Lipidome of acetylated LDL-loaded mouse bone marrow-derived macrophages after TLR7 stimulation

Mouse bone marrow-derived macrophages from male C57BL/6J mice were loaded with acetylated LDL for 2 h and then treated with a TLR7 ligand or mock-treated for 48 h. TLR7 sits in endosomes, senses single-stranded RNA and signals through MyD88. Lipids were extracted and quantified per cell by direct-infusion shotgun lipidomics.

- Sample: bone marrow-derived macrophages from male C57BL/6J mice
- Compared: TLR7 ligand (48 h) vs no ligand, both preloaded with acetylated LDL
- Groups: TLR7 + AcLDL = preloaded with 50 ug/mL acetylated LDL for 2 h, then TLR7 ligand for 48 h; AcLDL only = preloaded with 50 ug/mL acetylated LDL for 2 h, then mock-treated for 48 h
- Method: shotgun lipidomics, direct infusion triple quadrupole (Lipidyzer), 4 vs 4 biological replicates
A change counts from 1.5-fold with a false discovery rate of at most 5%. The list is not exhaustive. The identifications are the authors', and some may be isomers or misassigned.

Of 713 compounds tested, 542 were higher and 3 lower in “TLR7 + AcLDL” than in “AcLDL only”.

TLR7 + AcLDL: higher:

| name | factor |
| --- | --- |
| TG 14:1_34:2 | 44× |
| TG 18:2_30:1 | 31× |
| TG 18:2_28:0 | 31× |
| TG 14:1_34:1 | 28× |
| TG 12:0_34:2 | 25× |
| TG 16:1_32:2 | 25× |
| TG 16:1_34:3 | 25× |
| TG 18:2_34:3 | 23× |
| TG 18:1_30:1 | 23× |
| TG 14:1_36:3 | 22× |
| TG 20:4_34:3 | 21× |
| TG 18:1_28:0 | 21× |
| TG 16:1_36:4 | 21× |
| TG 16:0_30:1 | 20× |
| TG 14:0_34:3 | 19× |
| TG 16:1_36:3 | 18× |
| TG 20:4_32:2 | 18× |
| TG 18:2_34:4 | 18× |
| TG 12:0_36:3 | 18× |
| TG 12:0_34:1 | 17× |
| TG 18:3_36:3 | 17× |
| TG 18:2_32:2 | 17× |
| TG 16:1_32:1 | 17× |
| TG 18:3_34:2 | 17× |
| TG 18:2_36:5 | 17× |
| TG 18:2_36:4 | 17× |
| TG 14:1_32:0 | 16× |
| TG 18:1_34:4 | 16× |
| TG 12:0_36:4 | 16× |
| TG 18:1_34:3 | 16× |
| TG 18:3_36:4 | 16× |
| TG 14:0_32:2 | 16× |
| TG 16:1_34:2 | 15× |
| TG 20:3_34:3 | 15× |
| TG 16:0_34:4 | 15× |
| TG 16:0_28:0 | 15× |
| TG 22:6_34:3 | 15× |
| TG 20:5_34:2 | 15× |
| TG 14:0_36:4 | 15× |
| TG 12:0_32:0 | 15× |
| TG 20:3_36:4 | 15× |
| TG 14:1_36:2 | 14× |
| TG 20:4_32:1 | 14× |
| TG 16:0_34:3 | 14× |
| TG 20:5_34:1 | 13× |
| TG 22:6_32:2 | 13× |
| TG 18:2_36:3 | 13× |
| TG 18:2_32:1 | 13× |
| TG 20:4_36:3 | 13× |
| TG 18:1_36:5 | 13× |
| TG 18:1_36:4 | 13× |
| TG 20:3_32:2 | 13× |
| TG 20:3_32:1 | 12× |
| TG 18:1_32:2 | 12× |
| TG 20:2_34:3 | 12× |
| TG 22:6_36:4 | 12× |
| TG 18:2_34:2 | 12× |
| TG 18:2_38:6 | 12× |
| TG 18:3_34:1 | 11× |
| TG 14:0_36:3 | 11× |
| TG 16:1_38:6 | 11× |
| TG 14:0_32:1 | 11× |
| TG 20:4_36:4 | 11× |
| TG 20:4_34:2 | 11× |
| TG 16:1_30:0 | 11× |
| TG 18:2_31:1 | 11× |
| TG 16:1_34:1 | 11× |
| TG 20:3_36:3 | 11× |
| TG 20:3_34:2 | 11× |
| TG 16:1_38:5 | 11× |
| TG 22:6_32:1 | 10× |
| TG 18:1_36:3 | 10× |
| TG 16:0_36:4 | 10× |
| TG 16:0_36:5 | 10× |
| TG 18:3_36:2 | 10× |
| TG 16:1_40:7 | 10× |
| TG 16:0_32:2 | 10× |
| TG 15:0_36:4 | 9.8× |
| TG 18:2_33:2 | 9.8× |
| TG 20:4_30:0 | 9.8× |
| TG 22:6_36:3 | 9.7× |
| TG 14:0_34:2 | 9.7× |
| TG 20:4_38:6 | 9.7× |
| TG 18:1_32:1 | 9.6× |
| TG 16:1_35:3 | 9.5× |
| TG 16:1_36:2 | 9.5× |
| TG 18:2_38:5 | 9.3× |
| TG 18:2_30:0 | 9.1× |
| TG 22:6_34:2 | 9× |
| TG 18:1_38:6 | 9× |
| TG 16:1_33:2 | 8.9× |
| TG 15:0_34:3 | 8.9× |
| TG 16:1_35:2 | 8.9× |
| TG 22:5_34:3 | 8.8× |
| TG 17:0_34:3 | 8.7× |
| TG 18:1_34:2 | 8.6× |
| TG 18:2_40:8 | 8.6× |
| TG 16:0_33:3 | 8.5× |
| TG 18:2_34:1 | 8.5× |
| TG 18:2_29:0 | 8.5× |
| TG 16:0_36:3 | 8.4× |
| TG 15:0_36:3 | 8.4× |
| TG 18:1_39:1 | 8.4× |
| TG 16:1_38:3 | 8.4× |
| TG 20:5_32:0 | 8.3× |
| TG 16:1_38:4 | 8.3× |
| TG 18:3_32:0 | 8.2× |
| TG 20:2_36:4 | 8.2× |
| TG 18:1_31:1 | 8.2× |
| TG 18:1_40:8 | 8.1× |
| TG 22:5_32:2 | 8.1× |
| TG 18:2_40:7 | 8× |
| TG 18:2_39:1 | 8× |
| TG 20:3_30:0 | 8× |
| TG 20:4_34:1 | 8× |
| TG 20:4_38:5 | 7.9× |
| TG 16:0_39:1 | 7.8× |
| TG 20:3_34:1 | 7.8× |
| TG 16:1_33:1 | 7.8× |
| TG 22:4_34:3 | 7.8× |
| TG 20:4_33:2 | 7.8× |
| TG 16:1_40:6 | 7.7× |
| TG 14:1_34:3 | 7.7× |
| TG 18:2_33:1 | 7.7× |
| TG 18:2_35:2 | 7.6× |
| TG 20:2_32:2 | 7.6× |
| TG 20:2_32:1 | 7.6× |
| TG 20:0_32:4 | 7.6× |
| TG 14:0_38:5 | 7.5× |
| TG 16:0_40:8 | 7.5× |
| TG 15:0_32:2 | 7.4× |
| TG 15:0_32:1 | 7.4× |
| TG 22:6_30:0 | 7.4× |
| TG 12:0_36:2 | 7.3× |
| TG 17:0_36:3 | 7.2× |
| TG 17:0_36:4 | 7.2× |
| TG 18:1_38:5 | 7.2× |
| TG 18:1_40:7 | 7.2× |
| TG 20:3_38:5 | 7.2× |
| TG 14:0_38:6 | 7.1× |
| TG 17:0_32:2 | 7.1× |
| TG 16:1_32:0 | 7.1× |
| TG 20:2_36:3 | 7.1× |
| TG 22:5_36:4 | 7× |
| TG 18:3_38:3 | 7× |
| TG 18:2_36:2 | 6.9× |
| TG 22:6_38:6 | 6.9× |
| TG 18:2_38:4 | 6.9× |
| TG 22:5_36:3 | 6.8× |
| TG 14:0_34:1 | 6.8× |
| TG 18:1_36:6 | 6.8× |
| TG 18:0_30:1 | 6.8× |
| TG 20:1_34:3 | 6.8× |
| TG 22:5_32:1 | 6.7× |
| TG 14:0_30:0 | 6.7× |
| TG 15:0_34:2 | 6.7× |
| TG 16:0_32:1 | 6.7× |
| TG 22:6_34:1 | 6.7× |
| TG 18:1_30:0 | 6.7× |
| TG 16:0_38:6 | 6.6× |
| TG 14:0_33:2 | 6.5× |
| TG 18:1_34:1 | 6.5× |
| TG 14:0_35:2 | 6.5× |
| TG 18:1_29:0 | 6.5× |
| TG 20:4_38:4 | 6.4× |
| TG 18:2_37:3 | 6.4× |
| TG 22:6_33:1 | 6.3× |
| TG 20:4_33:1 | 6.3× |
| TG 14:0_38:4 | 6.2× |
| TG 16:0_31:1 | 6.2× |
| TG 18:2_40:6 | 6.2× |
| TG 16:0_40:7 | 6.1× |
| TG 22:5_34:2 | 6.1× |
| TG 22:6_38:5 | 6.1× |
| TG 18:2_35:1 | 6.1× |
| TG 20:3_36:2 | 6× |
| TG 16:1_35:1 | 6× |
| TG 20:0_32:3 | 6× |
| TG 20:2_34:2 | 6× |
| TG 18:3_34:0 | 6× |
| TG 22:5_30:0 | 6× |
| TG 18:0_34:3 | 5.9× |
| TG 18:2_38:3 | 5.9× |
| TG 18:2_37:0 | 5.9× |
| TG 18:1_33:1 | 5.9× |
| TG 20:4_38:3 | 5.9× |
| TG 18:2_36:6 | 5.9× |
| TG 18:2_37:2 | 5.9× |
| TG 14:0_36:2 | 5.8× |
| TG 16:1_38:2 | 5.8× |
| TG 16:0_34:2 | 5.8× |
| TG 18:3_36:1 | 5.7× |
| TG 18:1_36:2 | 5.7× |
| TG 18:1_37:0 | 5.6× |
| TG 16:0_37:0 | 5.6× |
| TG 16:1_31:0 | 5.5× |
| TG 18:0_28:0 | 5.4× |
| TG 16:0_38:5 | 5.4× |
| TG 20:2_30:0 | 5.4× |
| CE 14:1 | 5.4× |
| TG 16:1_36:1 | 5.4× |
| TG 18:1_38:4 | 5.4× |
| TG 20:1_32:2 | 5.3× |
| TG 14:0_33:1 | 5.3× |
| TG 17:0_32:1 | 5.3× |
| TG 20:5_34:0 | 5.3× |
| TG 14:0_38:3 | 5.2× |
| TG 20:1_36:4 | 5.2× |
| TG 18:2_32:0 | 5.2× |
| TG 22:6_36:2 | 5.2× |
| TG 18:1_40:6 | 5.2× |
| TG 18:2_31:0 | 5.2× |
| TG 15:0_34:1 | 5.2× |
| TG 20:4_32:0 | 5.2× |
| TG 20:4_35:1 | 5.2× |
| TG 20:3_32:0 | 5.2× |
| TG 18:1_38:7 | 5.2× |
| TG 22:4_32:1 | 5.2× |
| TG 20:2_34:1 | 5.2× |
| TG 18:1_37:2 | 5.1× |
| TG 15:0_36:2 | 5.1× |
| TG 18:1_40:2 | 5.1× |
| TG 16:0_33:2 | 5.1× |
| TG 18:1_35:1 | 5.1× |
| TG 20:4_36:2 | 5× |
| TG 17:0_34:2 | 5× |
| TG 22:4_36:3 | 5× |
| TG 18:1_37:3 | 5× |
| TG 18:1_38:3 | 4.9× |
| TG 16:0_36:6 | 4.9× |
| TG 22:4_34:2 | 4.8× |
| TG 14:1_36:1 | 4.8× |
| TG 16:1_33:0 | 4.8× |
| TG 16:0_35:2 | 4.7× |
| TG 16:0_29:0 | 4.7× |
| TG 16:0_38:4 | 4.6× |
| TG 18:1_29:1 | 4.6× |
| TG 15:0_30:0 | 4.6× |
| TG 20:1_32:1 | 4.6× |
| TG 20:5_36:1 | 4.6× |
| TG 15:0_40:7 | 4.5× |
| TG 18:2_40:5 | 4.5× |
| TG 18:0_34:4 | 4.5× |
| TG 16:0_37:3 | 4.5× |
| TG 16:0_42:6 | 4.4× |
| TG 16:0_40:6 | 4.4× |
| TG 22:5_34:1 | 4.4× |
| TG 18:1_40:1 | 4.4× |
| TG 18:2_33:0 | 4.4× |
| TG 20:4_31:0 | 4.3× |
| TG 16:0_42:7 | 4.3× |
| CE 12:0 | 4.3× |
| TG 16:0_38:3 | 4.3× |
| TG 14:0_32:0 | 4.3× |
| TG 18:1_31:0 | 4.3× |
| TG 18:1_34:6 | 4.3× |
| TG 17:0_34:1 | 4.3× |
| TG 22:6_38:4 | 4.3× |
| TG 18:2_36:1 | 4.2× |
| TG 16:0_34:1 | 4.2× |
| TG 16:0_30:0 | 4.2× |
| TG 16:0_36:2 | 4.2× |
| TG 22:6_32:0 | 4.2× |
| TG 18:0_36:4 | 4.2× |
| TG 20:1_36:3 | 4.2× |
| TG 18:2_38:2 | 4.2× |
| TG 18:0_32:2 | 4.1× |
| TG 18:1_37:4 | 4.1× |
| TG 18:2_34:6 | 4.1× |
| TG 20:2_36:2 | 4.1× |
| TG 18:1_32:0 | 4.1× |
| TG 12:0_36:1 | 4.1× |
| TG 14:0_35:1 | 4× |
| TG 17:0_36:2 | 4× |
| TG 18:0_36:5 | 3.9× |
| TG 22:5_38:6 | 3.9× |
| TG 16:1_34:0 | 3.9× |
| TG 22:4_34:1 | 3.9× |
| TG 18:1_38:2 | 3.9× |
| TG 18:1_40:5 | 3.9× |
| TG 16:0_40:2 | 3.8× |
| TG 22:5_36:5 | 3.8× |
| TG 18:2_37:1 | 3.8× |
| TG 16:0_40:3 | 3.8× |
| TG 18:2_38:8 | 3.8× |
| TG 20:1_34:2 | 3.8× |
| TG 18:0_36:3 | 3.8× |
| TG 16:0_37:4 | 3.7× |
| TG 14:0_31:0 | 3.7× |
| TG 14:0_38:2 | 3.7× |
| TG 18:1_33:0 | 3.7× |
| TG 22:4_30:0 | 3.7× |
| TG 18:1_40:4 | 3.7× |
| TG 20:5_36:2 | 3.6× |
| TG 16:0_33:1 | 3.6× |
| HexCer with a 24:1 acyl chain | 3.6× |
| TG 22:5_38:5 | 3.6× |
| TG 22:5_36:2 | 3.6× |
| TG 18:1_38:0 | 3.6× |
| TG 18:1_36:1 | 3.6× |
| TG 20:3_36:1 | 3.5× |
| TG 18:0_38:7 | 3.5× |
| TG 20:4_33:0 | 3.5× |
| TG 20:1_30:0 | 3.5× |
| PE 18:2/16:1 | 3.5× |
| TG 22:6_36:1 | 3.5× |
| TG 18:1_37:1 | 3.4× |
| TG 16:0_37:2 | 3.4× |
| TG 20:4_38:2 | 3.4× |
| TG 18:2_35:0 | 3.4× |
| TG 16:0_40:1 | 3.3× |
| TG 15:0_32:0 | 3.3× |
| Cer 18:1;O2/24:1 | 3.3× |
| HexCer 18:1;O2/16:0 | 3.2× |
| DG 16:1_18:2 | 3.2× |
| TG 22:4_36:2 | 3.2× |
| TG 18:0_40:7 | 3.2× |
| TG 20:1_34:1 | 3.2× |
| TG 20:2_32:0 | 3.2× |
| PE 18:2/14:1 | 3.2× |
| TG 14:0_33:0 | 3.1× |
| TG 16:0_35:1 | 3.1× |
| TG 20:0_32:1 | 3.1× |
| TG 18:0_38:6 | 3.1× |
| PE 16:0/16:1 | 3.1× |
| TG 18:0_32:1 | 3.1× |
| TG 14:0_36:1 | 3.1× |
| PE P-16:0/18:2 | 3× |
| PE 18:1/20:2 | 3× |
| TG 22:5_32:0 | 3× |
| TG 16:0_40:5 | 3× |
| TG 20:4_36:1 | 3× |
| TG 18:3_36:0 | 3× |
| TG 18:2_34:0 | 3× |
| PC 18:2/16:1 | 3× |
| PC 14:0/16:1 | 3× |
| TG 20:0_32:2 | 2.9× |
| TG 18:2_38:1 | 2.9× |
| PE 18:1/18:2 | 2.9× |
| PC 18:1/16:1 | 2.9× |
| TG 20:0_36:3 | 2.9× |
| TG 16:0_38:2 | 2.8× |
| PE 18:2/20:2 | 2.8× |
| PE 18:2/20:3 | 2.8× |
| TG 18:1_35:0 | 2.8× |
| PE P-18:2/18:2 | 2.8× |
| TG 15:0_36:1 | 2.8× |
| TG 20:2_36:1 | 2.8× |
| PC 15:0/16:1 | 2.8× |
| TG 16:0_40:4 | 2.8× |
| PE O-16:0/18:2 | 2.7× |
| PC 18:0/20:2 | 2.7× |
| TG 16:0_31:0 | 2.7× |
| TG 20:1_36:2 | 2.7× |
| TG 17:0_30:0 | 2.7× |
| PE P-18:0/18:2 | 2.7× |
| TG 17:0_32:0 | 2.7× |
| TG 18:0_34:2 | 2.7× |
| Cer 18:1;O2/16:0 | 2.6× |
| TG 16:1_36:0 | 2.6× |
| PE P-16:0/18:3 | 2.6× |
| TG 22:5_36:1 | 2.6× |
| TG 20:0_34:2 | 2.6× |
| PE O-18:0/18:2 | 2.6× |
| PC 14:0/18:2 | 2.6× |
| TG 17:0_30:1 | 2.6× |
| TG 16:0_32:0 | 2.6× |
| TG 18:0_38:5 | 2.6× |
| TG 16:0_37:1 | 2.6× |
| PE 18:0/18:3 | 2.5× |
| TG 18:0_40:6 | 2.5× |
| PE 16:0/18:2 | 2.5× |
| TG 17:0_36:1 | 2.5× |
| TG 14:0_34:0 | 2.5× |
| HexCer with a 22:1 acyl chain | 2.5× |
| PE 18:1/18:1 | 2.4× |
| TG 20:3_34:0 | 2.4× |
| PE O-18:0/20:2 | 2.4× |
| PE P-18:1/20:2 | 2.4× |
| PE 18:2/18:2 | 2.4× |
| PE 18:1/20:4 | 2.4× |
| TG 18:1_34:0 | 2.4× |
| TG 22:4_32:0 | 2.4× |
| HexCer with a 24:0 acyl chain | 2.4× |
| TG 16:0_38:0 | 2.4× |
| TG 16:0_36:1 | 2.4× |
| DG 14:0_18:2 | 2.4× |
| PC 14:0/14:0 | 2.4× |
| DG 16:0_16:1 | 2.3× |
| TG 18:0_33:1 | 2.3× |
| PE 18:1/16:1 | 2.3× |
| TG 20:0_34:1 | 2.3× |
| PC 17:0/18:1 | 2.3× |
| DG 18:2_22:6 | 2.3× |
| PC 18:2/18:3 | 2.3× |
| PE 18:0/16:1 | 2.2× |
| TG 22:6_34:0 | 2.2× |
| TG 16:0_33:0 | 2.2× |
| PE 18:1/20:1 | 2.2× |
| PE 16:0/20:2 | 2.2× |
| PC 18:1/20:2 | 2.2× |
| Cer 18:0;O2/16:0 | 2.2× |
| PE P-18:1/18:2 | 2.2× |
| PC 14:0/18:1 | 2.2× |
| TG 15:0_34:0 | 2.2× |
| Cer 18:1;O2/24:0 | 2.2× |
| PE 17:0/18:2 | 2.1× |
| HexCer with a 26:0 acyl chain | 2.1× |
| HexCer with a 26:1 acyl chain | 2.1× |
| TG 20:1_32:0 | 2.1× |
| PC 14:0/20:3 | 2.1× |
| TG 18:0_30:0 | 2.1× |
| PE 16:0/20:4 | 2.1× |
| TG 16:0_38:1 | 2.1× |
| PE 16:0/18:1 | 2.1× |
| LPE 18:2 | 2.1× |
| PE 18:2/20:4 | 2× |
| TG 18:0_35:1 | 2× |
| PE O-18:0/16:1 | 2× |
| PE 18:0/18:2 | 2× |
| TG 20:4_34:0 | 2× |
| TG 18:0_34:1 | 2× |
| PC 16:0/18:3 | 2× |
| Cer 18:0;O2/24:1 | 2× |
| PC 16:0/20:2 | 2× |
| PC 16:0/16:1 | 2× |
| Cer 18:1;O2/22:1 | 2× |
| TG 18:0_36:2 | 2× |
| TG 18:0_38:4 | 2× |
| DG 14:0_16:0 | 2× |
| PE O-18:0/18:1 | 2× |
| PC 18:0/20:3 | 2× |
| PC 14:0/20:2 | 1.9× |
| PE P-18:0/20:2 | 1.9× |
| CE 16:1 | 1.9× |
| DG 18:1_22:6 | 1.9× |
| TG 18:2_36:0 | 1.9× |
| PE 18:0/20:2 | 1.9× |
| PE 14:0/18:2 | 1.9× |
| CE 24:0 | 1.9× |
| PC 18:1/20:3 | 1.9× |
| PE 14:0/20:4 | 1.9× |
| PC 18:0/18:2 | 1.9× |
| TG 18:1_36:0 | 1.9× |
| Cer 18:1;O2/22:0 | 1.9× |
| PC 15:0/18:1 | 1.9× |
| Cer 18:1;O2/14:0 | 1.9× |
| TG 16:0_35:0 | 1.9× |
| PC 18:0/16:1 | 1.8× |
| PC 15:0/18:2 | 1.8× |
| TG 16:0_36:7 | 1.8× |
| PC 17:0/18:2 | 1.8× |
| CE 24:1 | 1.8× |
| PC 18:0/18:1 | 1.8× |
| TG 20:2_34:0 | 1.8× |
| PE P-16:0/20:2 | 1.8× |
| TG 20:1_36:1 | 1.8× |
| PC 16:0/18:1 | 1.8× |
| PE 18:2/20:1 | 1.8× |
| TG 18:0_38:3 | 1.8× |
| PE 16:0/20:1 | 1.8× |
| PE 17:0/18:1 | 1.8× |
| PE P-18:0/18:0 | 1.8× |
| PE 18:1/22:4 | 1.8× |
| PE P-18:1/16:1 | 1.7× |
| PC 16:0/18:2 | 1.7× |
| PC 16:0/20:5 | 1.7× |
| TG 17:0_34:0 | 1.7× |
| PE P-18:1/22:2 | 1.7× |
| TG 22:5_34:0 | 1.7× |
| CE 14:0 | 1.7× |
| PC 18:1/18:1 | 1.7× |
| DG 16:1_18:1 | 1.7× |
| PC 16:0/20:3 | 1.7× |
| LPE 20:2 | 1.7× |
| PE 18:0/18:1 | 1.7× |
| PE 18:0/22:2 | 1.7× |
| Cer 18:1;O2/26:1 | 1.7× |
| PE 18:1/14:1 | 1.7× |
| TG 20:0_36:2 | 1.7× |
| PE O-16:0/20:2 | 1.7× |
| CE 18:3 | 1.7× |
| Cer 18:0;O2/24:0 | 1.7× |
| HexCer with a 22:0 acyl chain | 1.6× |
| TG 20:0_32:0 | 1.6× |
| PE 17:0/20:2 | 1.6× |
| TG 14:0_36:0 | 1.6× |
| DG 18:1_18:2 | 1.6× |
| PE P-18:2/20:4 | 1.6× |
| DG 16:0_18:2 | 1.6× |
| PC 20:0/18:2 | 1.6× |
| TG 16:0_34:0 | 1.6× |
| TG 18:0_31:0 | 1.6× |
| PC 18:1/18:2 | 1.6× |
| PC 16:0/14:0 | 1.6× |
| PE P-16:0/16:1 | 1.6× |
| DG 14:0_18:1 | 1.6× |
| CE 18:2 | 1.6× |
| TG 18:0_38:2 | 1.6× |
| PE 17:0/20:4 | 1.6× |
| LPE 20:3 | 1.6× |
| SM 18:1;O2/20:1 | 1.6× |
| PE 18:0/16:0 | 1.6× |
| PE P-16:0/22:2 | 1.6× |
| HexCer 18:1;O2/18:0 | 1.5× |
| PC 18:0/22:4 | 1.5× |
| PE P-16:1/18:1 | 1.5× |
| CE 22:0 | 1.5× |
| PC 18:2/20:2 | 1.5× |
| PE 14:0/18:1 | 1.5× |
| PE P-18:1/18:1 | 1.5× |
| DG 16:0_22:6 | 1.5× |
| LPE 18:1 | 1.5× |
| Cer 18:1;O2/18:0 | 1.5× |

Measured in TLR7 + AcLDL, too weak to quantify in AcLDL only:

| metabolite | replicates detected |
| --- | --- |
| PC 16:0/14:1 | 4/4 |
| TG 18:2_30:2 | 4/4 |
| TG 18:1_30:2 | 4/4 |
| TG 18:2_28:1 | 4/4 |
| TG 18:1_32:3 | 4/4 |
| TG 18:2_32:3 | 4/4 |
| TG 16:0_28:1 | 4/4 |
| TG 18:2_26:0 | 4/4 |
| TG 18:1_28:1 | 4/4 |
| TG 16:0_32:4 | 4/4 |
| TG 16:0_28:2 | 4/4 |
| TG 16:1_30:1 | 4/4 |
| TG 18:1_26:0 | 4/4 |
| TG 14:1_32:1 | 4/4 |
| TG 18:0_30:2 | 4/4 |
| TG 16:0_30:3 | 4/4 |
| TG 12:0_32:1 | 4/4 |
| TG 18:2_28:2 | 4/4 |
| TG 20:4_30:1 | 4/4 |
| TG 14:0_30:1 | 4/4 |
| TG 20:4_28:0 | 4/4 |
| TG 16:1_30:2 | 4/4 |
| TG 18:1_28:2 | 4/4 |
| TG 22:6_30:1 | 4/4 |
| TG 18:0_32:3 | 4/4 |
| TG 16:1_28:0 | 4/4 |
| TG 20:5_36:4 | 4/4 |
| TG 16:0_26:0 | 4/4 |

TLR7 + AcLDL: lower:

| molecule | factor |
| --- | --- |
| FA 22:4 | 1.7× |
| LPC 20:4 | 1.7× |
| LPC 18:0 | 1.5× |

The response is dominated by triacylglycerol accumulation, with many species up 15- to 45-fold and several detected only after stimulation. Far fewer lipids fall significantly, among them free FA 22:4 and LPC 20:4.